BioID proximity proteome of C-terminally tagged METTL3 in human HEK293 T-REx Flp-In cells, compared with BirA* alone

METTL3 is the catalytic subunit of the main mRNA m6A methyltransferase. It works as a heterodimer with METTL14 together with the accessory proteins WTAP, VIRMA, HAKAI (CBLL1), RBM15 and ZC3H13. Human HEK293 T-REx Flp-In cells carrying a doxycycline-inducible METTL3 with BirA* at its C-terminus were induced and given biotin for 24 h, and proteins near the bait were captured on streptavidin beads. The comparison is with cells expressing unfused, mostly cytoplasmic BirA*.

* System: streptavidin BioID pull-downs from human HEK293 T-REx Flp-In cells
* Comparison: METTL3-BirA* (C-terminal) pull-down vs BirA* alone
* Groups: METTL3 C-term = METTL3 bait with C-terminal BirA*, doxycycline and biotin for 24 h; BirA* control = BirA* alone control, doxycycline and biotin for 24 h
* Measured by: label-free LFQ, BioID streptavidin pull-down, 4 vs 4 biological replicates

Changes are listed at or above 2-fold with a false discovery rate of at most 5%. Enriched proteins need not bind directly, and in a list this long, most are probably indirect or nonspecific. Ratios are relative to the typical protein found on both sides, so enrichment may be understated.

Of 1070 proteins compared, 111 were enriched.

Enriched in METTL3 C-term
* METTL3 – N(6)-adenosine-methyltransferase catalytic subunit METTL3 | 92000-fold
* VIRMA – Protein virilizer homolog | 690-fold
* METTL14 – N(6)-adenosine-methyltransferase non-catalytic subunit METTL14 | 300-fold
* SUGT1 – Protein SGT1 homolog | 42-fold
* NUDCD2 – NudC domain-containing protein 2 | 22-fold
* FKBP4 – Peptidyl-prolyl cis-trans isomerase FKBP4 | 13-fold
* HSP90AB1 – Heat shock protein HSP 90-beta | 10-fold
* FKBP5 – Peptidyl-prolyl cis-trans isomerase FKBP5 | 9.9-fold
* CBLL1 – E3 ubiquitin-protein ligase Hakai | 8.6-fold
* RPS27A/UBA52/UBB/… – Ubiquitin-ribosomal protein eS31 fusion protein | 6.9-fold
* SALL2 – Sal-like protein 2 | 6.1-fold
* YEATS2 – YEATS domain-containing protein 2 | 5.5-fold
* ZC3H13 – Zinc finger CCCH domain-containing protein 13 | 4.9-fold
* NUDC – Nuclear migration protein nudC | 4.7-fold
* DNAJC7 – DnaJ homolog subfamily C member 7 | 4.6-fold
* CHD8 – Chromodomain-helicase-DNA-binding protein 8 | 4.5-fold
* ZEB2 – Zinc finger E-box-binding homeobox 2 | 4.4-fold
* RNF8 – E3 ubiquitin-protein ligase RNF8 | 4.4-fold
* WRNIP1 – ATPase WRNIP1 | 4.2-fold
* E2F6 – Transcription factor E2F6 | 4.2-fold
* SRCAP – Helicase SRCAP | 3.9-fold
* CCT8 – T-complex protein 1 subunit theta | 3.9-fold
* NUDCD3 – NudC domain-containing protein 3 | 3.8-fold
* ZCCHC17 – Zinc finger CCHC domain-containing protein 17 | 3.5-fold
* SALL1 – Sal-like protein 1 | 3.4-fold
* LIN54 – Protein lin-54 homolog | 3.4-fold
* TPR – Nucleoprotein TPR | 3.4-fold
* RBM20 – RNA-binding protein 20 | 3.4-fold
* UCHL1 – Ubiquitin carboxyl-terminal hydrolase isozyme L1 | 3.3-fold
* NKAP – NF-kappa-B-activating protein | 3.3-fold
* UBXN7 – UBX domain-containing protein 7 | 3.2-fold
* ZNF536 – Zinc finger protein 536 | 3.2-fold
* NCOR2 – Nuclear receptor corepressor 2 | 3.2-fold
* GPKOW – G-patch domain and KOW motifs-containing protein | 3.1-fold
* PCCA – Propionyl-CoA carboxylase alpha chain, mitochondrial | 3.1-fold
* MGA – MAX gene-associated protein | 3.1-fold
* TTF1 – Transcription termination factor 1 | 3.1-fold
* TSHZ3 – Teashirt homolog 3 | 3.1-fold
* HSP90AA1 – Heat shock protein HSP 90-alpha | 3.1-fold
* BRIP1 – Fanconi anemia group J protein | 3-fold
* MASTL – Serine/threonine-protein kinase greatwall | 3-fold
* NR2C2 – Nuclear receptor subfamily 2 group C member 2 | 3-fold
* PHC3 – Polyhomeotic-like protein 3 | 3-fold
* MACROH2A2 – Core histone macro-H2A.2 | 2.9-fold
* SMARCE1 – SWI/SNF-related matrix-associated actin-dependent regulator of chromatin subfamily E member 1 | 2.9-fold
* NCOR1 – Nuclear receptor corepressor 1 | 2.9-fold
* ZNF451 – E3 SUMO-protein ligase ZNF451 | 2.8-fold
* TRIM33 – E3 ubiquitin-protein ligase TRIM33 | 2.8-fold
* CD2BP2 – CD2 antigen cytoplasmic tail-binding protein 2 | 2.7-fold
* EMSY – BRCA2-interacting transcriptional repressor EMSY | 2.7-fold
* RPL36AL – Ribosomal protein eL42-like | 2.6-fold
* SREK1 – Splicing regulatory glutamine/lysine-rich protein 1 | 2.6-fold
* BCL7C – B-cell CLL/lymphoma 7 protein family member C | 2.6-fold
* JMJD1C – Probable JmjC domain-containing histone demethylation protein 2C | 2.6-fold
* RUVBL1 – RuvB-like 1 | 2.5-fold
* RPL22 – Large ribosomal subunit protein eL22 | 2.5-fold
* ZEB1 – Zinc finger E-box-binding homeobox 1 | 2.5-fold
* RPL5 – Large ribosomal subunit protein uL18 | 2.5-fold
* CDC37 – Hsp90 co-chaperone Cdc37 | 2.5-fold
* PAF1 – RNA polymerase II-associated factor 1 homolog | 2.5-fold
* PSMD4 – 26S proteasome non-ATPase regulatory subunit 4 | 2.4-fold
* LYAR – Cell growth-regulating nucleolar protein | 2.4-fold
* RREB1 – Ras-responsive element-binding protein 1 | 2.4-fold
* PPP4R3A – Serine/threonine-protein phosphatase 4 regulatory subunit 3A | 2.3-fold
* NFRKB – Nuclear factor related to kappa-B-binding protein | 2.3-fold
* SMNDC1 – Survival of motor neuron-related-splicing factor 30 | 2.3-fold
* RPL37 – Large ribosomal subunit protein eL37 | 2.2-fold
* SREK1IP1 – Protein SREK1IP1 | 2.2-fold
* WAC – WW domain-containing adapter protein with coiled-coil | 2.2-fold
* KIF20B – Kinesin-like protein KIF20B | 2.2-fold
* ZNF362 – Zinc finger protein 362 | 2.2-fold
* RP9 – Retinitis pigmentosa 9 protein | 2.2-fold
* RPL23A – Large ribosomal subunit protein uL23 | 2.2-fold
* MSH6 – DNA mismatch repair protein Msh6 | 2.2-fold
* TASOR2 – Protein TASOR 2 | 2.2-fold
* ZNF830 – Zinc finger protein 830 | 2.2-fold
* RPS26/RPS26P11 – Small ribosomal subunit protein eS26 | 2.2-fold
* RPL3 – Large ribosomal subunit protein uL3 | 2.2-fold
* BCORL1 – BCL-6 corepressor-like protein 1 | 2.2-fold
* ZNF318 – Zinc finger protein 318 | 2.2-fold
* HSPA8 – Heat shock cognate 71 kDa protein | 2.2-fold
* HCFC1 – Host cell factor 1 | 2.2-fold
* AKAP17A – A-kinase anchor protein 17A | 2.1-fold
* ZBTB10 – Zinc finger and BTB domain-containing protein 10 | 2.1-fold
* MTA1 – Metastasis-associated protein MTA1 | 2.1-fold
* XAB2 – Pre-mRNA-splicing factor SYF1 | 2.1-fold
* RPL27 – Large ribosomal subunit protein eL27 | 2.1-fold
* HNRNPF – Heterogeneous nuclear ribonucleoprotein F | 2.1-fold
* ELF2 – ETS-related transcription factor Elf-2 | 2.1-fold
* GNL3 – Guanine nucleotide-binding protein-like 3 | 2.1-fold
* RSRC1 – Serine/Arginine-related protein 53 | 2.1-fold
* PRKDC – DNA-dependent protein kinase catalytic subunit | 2.1-fold
* ZBTB33 – Transcriptional regulator Kaiso | 2.1-fold
* SRSF1 – Serine/arginine-rich splicing factor 1 | 2.1-fold
* H1-4 – Histone H1.4 | 2.1-fold
* GTPBP4 – GTP-binding protein 4 | 2.1-fold
* MED27 – Mediator of RNA polymerase II transcription subunit 27 | 2.1-fold
* HSPA1B/HSPA1A – Heat shock 70 kDa protein 1B | 2.1-fold
* ZRANB2 – Zinc finger Ran-binding domain-containing protein 2 | 2.1-fold
* BCOR – BCL-6 corepressor | 2-fold
* CLTC – Clathrin heavy chain 1 | 2-fold
* PPM1G – Protein phosphatase 1G | 2-fold
* RBM39 – RNA-binding protein 39 | 2-fold
* RPS6 – Small ribosomal subunit protein eS6 | 2-fold
* LUC7L2 – Putative RNA-binding protein Luc7-like 2 | 2-fold
* ZSCAN18 – Zinc finger and SCAN domain-containing protein 18 | 2-fold
* KNL1 – Outer kinetochore KNL1 complex subunit KNL1 | 2-fold
* MCM3 – DNA replication licensing factor MCM3 | 2-fold

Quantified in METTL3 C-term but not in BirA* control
* SHROOM3 – Protein Shroom3 | 4/4 replicates
* STAT5B/STAT5A – Signal transducer and activator of transcription 5B | 4/4 replicates
* MCMBP – Mini-chromosome maintenance complex-binding protein | 4/4 replicates

Known members of the m6A writer complex are recovered: VIRMA, METTL14, CBLL1 and ZC3H13. HSP90 and its co-chaperones, including SUGT1, FKBP4, FKBP5, NUDC, NUDCD2 and NUDCD3, are also enriched. This may partly reflect folding of the overexpressed fusion protein.